# rpl31 (Large ribosomal subunit protein bL31c) in Phaeodactylum tricornutum

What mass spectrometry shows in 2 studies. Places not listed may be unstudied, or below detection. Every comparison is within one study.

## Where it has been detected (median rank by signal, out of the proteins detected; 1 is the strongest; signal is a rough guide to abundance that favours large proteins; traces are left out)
• cultured cells [rank 990 of 3300 (2 studies, 690 to 1300)]
• cultured cells (Phaeodactylum tricornutum with Marinobacter sp.) [rank 1300 of 4300 (1 study)]
• cultured cells (Phaeodactylum tricornutum with Rhodophyticola sp.) [rank 1500 of 4600 (1 study)]